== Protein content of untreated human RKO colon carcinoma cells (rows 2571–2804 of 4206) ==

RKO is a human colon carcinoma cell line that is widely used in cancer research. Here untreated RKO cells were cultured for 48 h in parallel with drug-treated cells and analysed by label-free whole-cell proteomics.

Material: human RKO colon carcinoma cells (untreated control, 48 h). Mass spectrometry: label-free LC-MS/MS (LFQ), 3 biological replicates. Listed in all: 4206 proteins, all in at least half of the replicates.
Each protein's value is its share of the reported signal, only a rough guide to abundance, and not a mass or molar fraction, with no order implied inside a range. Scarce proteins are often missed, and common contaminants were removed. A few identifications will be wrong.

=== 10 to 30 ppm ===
{"gene": "ABCC1", "name": "Multidrug resistance-associated protein 1"}
{"gene": "ABR", "name": "Active breakpoint cluster region-related protein"}
{"gene": "ACAD9", "name": "Complex I assembly factor ACAD9, mitochondrial"}
{"gene": "ACOT13", "name": "Acyl-coenzyme A thioesterase 13"}
{"gene": "ACTR10", "name": "Actin-related protein 10"}
{"gene": "ACTR1B", "name": "Beta-centractin"}
{"gene": "ACYP1", "name": "Acylphosphatase-1"}
{"gene": "ADD1", "name": "Alpha-adducin"}
{"gene": "ADD3", "name": "Gamma-adducin"}
{"gene": "ADPRS", "name": "ADP-ribosylhydrolase ARH3"}
{"gene": "AKAP1", "name": "A-kinase anchor protein 1, mitochondrial"}
{"gene": "ALDH5A1", "name": "Succinate-semialdehyde dehydrogenase, mitochondrial"}
{"gene": "ANKHD1", "name": "Ankyrin repeat and KH domain-containing protein 1"}
{"gene": "ANKRD28", "name": "Serine/threonine-protein phosphatase 6 regulatory ankyrin repeat subunit A"}
{"gene": "AP2M1", "name": "AP-2 complex subunit mu"}
{"gene": "AP3D1", "name": "AP-3 complex subunit delta-1"}
{"gene": "ARHGAP17", "name": "Rho GTPase-activating protein 17"}
{"gene": "ARL6IP5", "name": "PRA1 family protein 3"}
{"gene": "ARMC9", "name": "LisH domain-containing protein ARMC9"}
{"gene": "ATG4B", "name": "Cysteine protease ATG4B"}
{"gene": "BAZ2A", "name": "Bromodomain adjacent to zinc finger domain protein 2A"}
{"gene": "BET1", "name": "BET1 homolog"}
{"gene": "CBX8", "name": "Chromobox protein homolog 8"}
{"gene": "CENPF", "name": "Centromere protein F"}
{"gene": "CFAP36", "name": "Cilia- and flagella-associated protein 36"}
{"gene": "CHAF1A", "name": "Chromatin assembly factor 1 subunit A"}
{"gene": "CHAMP1", "name": "Chromosome alignment-maintaining phosphoprotein 1"}
{"gene": "CHP1", "name": "Calcineurin B homologous protein 1"}
{"gene": "CKS1B", "name": "Cyclin-dependent kinases regulatory subunit 1"}
{"gene": "COA3", "name": "Cytochrome c oxidase assembly factor 3 homolog, mitochondrial"}
{"gene": "COG7", "name": "Conserved oligomeric Golgi complex subunit 7"}
{"gene": "COMMD4", "name": "COMM domain-containing protein 4"}
{"gene": "CTSA", "name": "Lysosomal protective protein"}
{"gene": "CTSZ", "name": "Cathepsin Z"}
{"gene": "CWC22", "name": "Pre-mRNA-splicing factor CWC22 homolog"}
{"gene": "DAG1", "name": "Dystroglycan 1"}
{"gene": "DCAF7", "name": "DDB1- and CUL4-associated factor 7"}
{"gene": "DCK", "name": "Deoxycytidine kinase"}
{"gene": "DDX10", "name": "Probable ATP-dependent RNA helicase DDX10"}
{"gene": "DDX51", "name": "ATP-dependent RNA helicase DDX51"}
{"gene": "DERA", "name": "Deoxyribose-phosphate aldolase"}
{"gene": "DGKA", "name": "Diacylglycerol kinase alpha"}
{"gene": "DHPS", "name": "Deoxyhypusine synthase"}
{"gene": "DHX29", "name": "ATP-dependent RNA helicase DHX29"}
{"gene": "DNAH8", "name": "Dynein axonemal heavy chain 8"}
{"gene": "DNASE2", "name": "Deoxyribonuclease-2-alpha"}
{"gene": "DUS3L", "name": "tRNA-dihydrouridine(47) synthase [NAD(P)(+)]-like"}
{"gene": "EIF4G3", "name": "Eukaryotic translation initiation factor 4 gamma 3"}
{"gene": "EMC7", "name": "Endoplasmic reticulum membrane protein complex subunit 7"}
{"gene": "EMC8", "name": "ER membrane protein complex subunit 8"}
{"gene": "EPHX1", "name": "Epoxide hydrolase 1"}
{"gene": "ERC1", "name": "ELKS/Rab6-interacting/CAST family member 1"}
{"gene": "ERCC3", "name": "General transcription and DNA repair factor IIH helicase/translocase subunit XPB"}
{"gene": "ERLIN1", "name": "Erlin-1"}
{"gene": "EXOSC1", "name": "Exosome complex component CSL4"}
{"gene": "FADD", "name": "FAS-associated death domain protein"}
{"gene": "FAM91A1", "name": "Protein FAM91A1"}
{"gene": "FBXO30", "name": "F-box only protein 30"}
{"gene": "FDX1", "name": "Adrenodoxin, mitochondrial"}
{"gene": "FRG1", "name": "Protein FRG1"}
{"gene": "GAA", "name": "Lysosomal alpha-glucosidase"}
{"gene": "GABARAPL2", "name": "Gamma-aminobutyric acid receptor-associated protein-like 2"}
{"gene": "GDF15", "name": "Growth/differentiation factor 15"}
{"gene": "GET4", "name": "Golgi to ER traffic protein 4 homolog"}
{"gene": "GGA1", "name": "ADP-ribosylation factor-binding protein GGA1"}
{"gene": "GGH", "name": "Gamma-glutamyl hydrolase"}
{"gene": "GINS2", "name": "DNA replication complex GINS protein PSF2"}
{"gene": "GINS4", "name": "DNA replication complex GINS protein SLD5"}
{"gene": "GIPC1", "name": "PDZ domain-containing protein GIPC1"}
{"gene": "GIT2", "name": "ARF GTPase-activating protein GIT2"}
{"gene": "GNAI3", "name": "Guanine nucleotide-binding protein G(i) subunit alpha-3"}
{"gene": "GNG10/DNAJC25", "name": "Guanine nucleotide-binding protein G(I)/G(S)/G(O) subunit gamma-10"}
{"gene": "GNS", "name": "N-acetylglucosamine-6-sulfatase"}
{"gene": "GPATCH4", "name": "G patch domain-containing protein 4"}
{"gene": "GPN1", "name": "GPN-loop GTPase 1"}
{"gene": "GPX8", "name": "Probable glutathione peroxidase 8"}
{"gene": "GTF2E1", "name": "General transcription factor IIE subunit 1"}
{"gene": "GTF3C2", "name": "General transcription factor 3C polypeptide 2"}
{"gene": "HEATR3", "name": "HEAT repeat-containing protein 3"}
{"gene": "HLA-B", "name": "HLA class I histocompatibility antigen, B alpha chain"}
{"gene": "HM13", "name": "Signal peptide peptidase"}
{"gene": "HMGA2", "name": "High mobility group protein HMGI-C"}
{"gene": "IKBKB", "name": "Inhibitor of nuclear factor kappa-B kinase subunit beta"}
{"gene": "INF2", "name": "Inverted formin-2"}
{"gene": "INTS1", "name": "Integrator complex subunit 1"}
{"gene": "INTS3", "name": "Integrator complex subunit 3"}
{"gene": "IRF3", "name": "Interferon regulatory factor 3"}
{"gene": "IRS1", "name": "Insulin receptor substrate 1"}
{"gene": "ITPK1", "name": "Inositol-tetrakisphosphate 1-kinase"}
{"gene": "KIF15", "name": "Kinesin-like protein KIF15"}
{"gene": "KIF1B", "name": "Kinesin-like protein KIF1B"}
{"gene": "KIF2A", "name": "Kinesin-like protein KIF2A"}
{"gene": "KTI12", "name": "Protein KTI12 homolog"}
{"gene": "LARP7", "name": "La-related protein 7"}
{"gene": "LIMA1", "name": "LIM domain and actin-binding protein 1"}
{"gene": "LLPH", "name": "Protein LLP homolog"}
{"gene": "LPP", "name": "Lipoma-preferred partner"}
{"gene": "LRRFIP2", "name": "Leucine-rich repeat flightless-interacting protein 2"}
{"gene": "LSM7", "name": "U6 snRNA-associated Sm-like protein LSm7"}
{"gene": "MACROD1", "name": "ADP-ribose glycohydrolase MACROD1"}
{"gene": "MAD2L1", "name": "Mitotic spindle assembly checkpoint protein MAD2A"}
{"gene": "MAP7D1", "name": "MAP7 domain-containing protein 1"}
{"gene": "MASTL", "name": "Serine/threonine-protein kinase greatwall"}
{"gene": "MBD2", "name": "Methyl-CpG-binding domain protein 2"}
{"gene": "MCCC1", "name": "Methylcrotonoyl-CoA carboxylase subunit alpha, mitochondrial"}
{"gene": "MEAF6", "name": "Chromatin modification-related protein MEAF6"}
{"gene": "MECP2", "name": "Methyl-CpG-binding protein 2"}
{"gene": "METTL14", "name": "N(6)-adenosine-methyltransferase non-catalytic subunit METTL14"}
{"gene": "MLF2", "name": "Myeloid leukemia factor 2"}
{"gene": "MOCS3", "name": "Adenylyltransferase and sulfurtransferase MOCS3"}
{"gene": "MPDU1", "name": "Mannose-P-dolichol utilization defect 1 protein"}
{"gene": "MPHOSPH6", "name": "M-phase phosphoprotein 6"}
{"gene": "MRM3", "name": "rRNA methyltransferase 3, mitochondrial"}
{"gene": "MRPL19", "name": "Large ribosomal subunit protein bL19m"}
{"gene": "MRPL23", "name": "Large ribosomal subunit protein uL23m"}
{"gene": "MRPL24", "name": "Large ribosomal subunit protein uL24m"}
{"gene": "MRPL40", "name": "Large ribosomal subunit protein mL40"}
{"gene": "MRPS21", "name": "Small ribosomal subunit protein bS21m"}
{"gene": "MRPS34", "name": "Small ribosomal subunit protein mS34"}
{"gene": "MSI2", "name": "RNA-binding protein Musashi homolog 2"}
{"gene": "MYO9B", "name": "Unconventional myosin-IXb"}
{"gene": "NAF1", "name": "H/ACA ribonucleoprotein complex non-core subunit NAF1"}
{"gene": "NDUFA12", "name": "NADH dehydrogenase [ubiquinone] 1 alpha subcomplex subunit 12"}
{"gene": "NDUFA7", "name": "NADH dehydrogenase [ubiquinone] 1 alpha subcomplex subunit 7"}
{"gene": "NDUFC2", "name": "NADH dehydrogenase [ubiquinone] 1 subunit C2"}
{"gene": "NDUFS7", "name": "NADH dehydrogenase [ubiquinone] iron-sulfur protein 7, mitochondrial"}
{"gene": "NEDD4L", "name": "E3 ubiquitin-protein ligase NEDD4-like"}
{"gene": "NFIC", "name": "Nuclear factor 1 C-type"}
{"gene": "NIPSNAP2", "name": "Protein NipSnap homolog 2"}
{"gene": "NOC4L", "name": "Nucleolar complex protein 4 homolog"}
{"gene": "NOL8", "name": "Nucleolar protein 8"}
{"gene": "NOL9", "name": "Polynucleotide 5'-hydroxyl-kinase NOL9"}
{"gene": "NOP53", "name": "Ribosome biogenesis protein NOP53"}
{"gene": "NT5C", "name": "5'(3')-deoxyribonucleotidase, cytosolic type"}
{"gene": "NT5C2", "name": "Cytosolic purine 5'-nucleotidase"}
{"gene": "NTPCR", "name": "Cancer-related nucleoside-triphosphatase"}
{"gene": "NUDT9", "name": "ADP-ribose pyrophosphatase, mitochondrial"}
{"gene": "NUP85", "name": "Nuclear pore complex protein Nup85"}
{"gene": "NVL", "name": "Nuclear valosin-containing protein-like"}
{"gene": "OAS3", "name": "2'-5'-oligoadenylate synthase 3"}
{"gene": "OXA1L", "name": "Mitochondrial inner membrane protein OXA1L"}
{"gene": "PACSIN3", "name": "Protein kinase C and casein kinase substrate in neurons protein 3"}
{"gene": "PARVA", "name": "Alpha-parvin"}
{"gene": "PDHX", "name": "Pyruvate dehydrogenase protein X component, mitochondrial"}
{"gene": "PDK1", "name": "[Pyruvate dehydrogenase (acetyl-transferring)] kinase isozyme 1, mitochondrial"}
{"gene": "PHF3", "name": "PHD finger protein 3"}
{"gene": "PLAUR", "name": "Urokinase plasminogen activator surface receptor"}
{"gene": "PMVK", "name": "Phosphomevalonate kinase"}
{"gene": "POLD3", "name": "DNA polymerase delta subunit 3"}
{"gene": "PPM1A", "name": "Protein phosphatase 1A"}
{"gene": "PPP1R18", "name": "Phostensin"}
{"gene": "PPP2R5E", "name": "Serine/threonine-protein phosphatase 2A 56 kDa regulatory subunit epsilon isoform"}
{"gene": "PPP4R1", "name": "Serine/threonine-protein phosphatase 4 regulatory subunit 1"}
{"gene": "PPP6C", "name": "Serine/threonine-protein phosphatase 6 catalytic subunit"}
{"gene": "PROCR", "name": "Endothelial protein C receptor"}
{"gene": "PSMG2", "name": "Proteasome assembly chaperone 2"}
{"gene": "PSMG3", "name": "Proteasome assembly chaperone 3"}
{"gene": "PYM1", "name": "Partner of Y14 and mago"}
{"gene": "RAB3GAP2", "name": "Rab3 GTPase-activating protein non-catalytic subunit"}
{"gene": "RAI14", "name": "Ankycorbin"}
{"gene": "RBBP6", "name": "E3 ubiquitin-protein ligase RBBP6"}
{"gene": "RBFOX2", "name": "RNA binding protein fox-1 homolog 2"}
{"gene": "RBMS2", "name": "RNA-binding motif, single-stranded-interacting protein 2"}
{"gene": "RCL1", "name": "RNA 3'-terminal phosphate cyclase-like protein"}
{"gene": "RDH13", "name": "Retinol dehydrogenase 13"}
{"gene": "RELA", "name": "Transcription factor p65"}
{"gene": "RIOX2", "name": "Ribosomal oxygenase 2"}
{"gene": "RNASEH2A", "name": "Ribonuclease H2 subunit A"}
{"gene": "RNASEH2C", "name": "Ribonuclease H2 subunit C"}
{"gene": "RPS6KA3", "name": "Ribosomal protein S6 kinase alpha-3"}
{"gene": "RRP8", "name": "Ribosomal RNA-processing protein 8"}
{"gene": "RSF1", "name": "Remodeling and spacing factor 1"}
{"gene": "RUFY1", "name": "RUN and FYVE domain-containing protein 1"}
{"gene": "SAMM50", "name": "Sorting and assembly machinery component 50 homolog"}
{"gene": "SBNO1", "name": "Protein strawberry notch homolog 1"}
{"gene": "SCAMP2", "name": "Secretory carrier-associated membrane protein 2"}
{"gene": "SCARB2", "name": "Lysosome membrane protein 2"}
{"gene": "SEL1L", "name": "Protein sel-1 homolog 1"}
{"gene": "SEPTIN10", "name": "Septin-10"}
{"gene": "SEPTIN8", "name": "Septin-8"}
{"gene": "SH3BGRL", "name": "Adapter SH3BGRL"}
{"gene": "SHCBP1", "name": "SHC SH2 domain-binding protein 1"}
{"gene": "SIN3A", "name": "Paired amphipathic helix protein Sin3a"}
{"gene": "SIRT1", "name": "NAD-dependent protein deacetylase sirtuin-1"}
{"gene": "SLC12A2", "name": "Solute carrier family 12 member 2"}
{"gene": "SLC16A3", "name": "Monocarboxylate transporter 4"}
{"gene": "SLC25A4", "name": "ADP/ATP translocase 1"}
{"gene": "SLC30A1", "name": "Proton-coupled zinc antiporter SLC30A1"}
{"gene": "SLX9", "name": "Ribosome biogenesis protein SLX9 homolog"}
{"gene": "SMAP2", "name": "Stromal membrane-associated protein 2"}
{"gene": "SMYD5", "name": "Protein-lysine N-trimethyltransferase SMYD5"}
{"gene": "SNX4", "name": "Sorting nexin-4"}
{"gene": "SPAG1", "name": "Sperm-associated antigen 1"}
{"gene": "SPAG7", "name": "Sperm-associated antigen 7"}
{"gene": "SPCS2", "name": "Signal peptidase complex subunit 2"}
{"gene": "SRA1", "name": "Steroid receptor RNA activator 1"}
{"gene": "STAG2", "name": "Cohesin subunit SA-2"}
{"gene": "STRN", "name": "Striatin"}
{"gene": "STRN4", "name": "Striatin-4"}
{"gene": "STX7", "name": "Syntaxin-7"}
{"gene": "STXBP2", "name": "Syntaxin-binding protein 2"}
{"gene": "SUGP1", "name": "SURP and G-patch domain-containing protein 1"}
{"gene": "TAF9", "name": "Transcription initiation factor TFIID subunit 9"}
{"gene": "TARS2", "name": "Threonine--tRNA ligase, mitochondrial"}
{"gene": "TCF25", "name": "Ribosome quality control complex subunit TCF25"}
{"gene": "TFCP2", "name": "Alpha-globin transcription factor CP2"}
{"gene": "TIA1", "name": "Cytotoxic granule associated RNA binding protein TIA1"}
{"gene": "TIMM9", "name": "Mitochondrial import inner membrane translocase subunit Tim9"}
{"gene": "TMA7", "name": "Translation machinery-associated protein 7"}
{"gene": "TMEM214", "name": "Transmembrane protein 214"}
{"gene": "TOR1B", "name": "Torsin-1B"}
{"gene": "TRIP13", "name": "Pachytene checkpoint protein 2 homolog"}
{"gene": "TRMT61A", "name": "tRNA (adenine(58)-N(1))-methyltransferase catalytic subunit TRMT61A"}
{"gene": "TSEN34", "name": "tRNA-splicing endonuclease subunit Sen34"}
{"gene": "UBE2G1", "name": "Ubiquitin-conjugating enzyme E2 G1"}
{"gene": "UBE4A", "name": "Ubiquitin conjugation factor E4 A"}
{"gene": "UBR5", "name": "E3 ubiquitin-protein ligase UBR5"}
{"gene": "UBXN4", "name": "UBX domain-containing protein 4"}
{"gene": "UFC1", "name": "Ubiquitin-fold modifier-conjugating enzyme 1"}
{"gene": "UQCC2", "name": "Ubiquinol-cytochrome c reductase complex assembly factor 2"}
{"gene": "UQCC3", "name": "Ubiquinol-cytochrome-c reductase complex assembly factor 3"}
{"gene": "VAV2", "name": "Guanine nucleotide exchange factor VAV2"}
{"gene": "VPS26A", "name": "Vacuolar protein sorting-associated protein 26A"}
{"gene": "VPS37B", "name": "Vacuolar protein sorting-associated protein 37B"}
{"gene": "VPS51", "name": "Vacuolar protein sorting-associated protein 51 homolog"}
{"gene": "WASHC2A", "name": "WASH complex subunit 2A"}
{"gene": "WDR74", "name": "WD repeat-containing protein 74"}
{"gene": "WIZ", "name": "Protein Wiz"}
{"gene": "WTAP", "name": "Pre-mRNA-splicing regulator WTAP"}
{"gene": "YJU2", "name": "Splicing factor YJU2"}
{"gene": "YLPM1", "name": "YLP motif-containing protein 1"}
{"gene": "ZC3H11A", "name": "Zinc finger CCCH domain-containing protein 11A"}
{"gene": "ZFYVE16", "name": "Zinc finger FYVE domain-containing protein 16"}
{"gene": "ZNG1A/ZNG1C/ZNG1B/…", "name": "Zinc-regulated GTPase metalloprotein activator 1A"}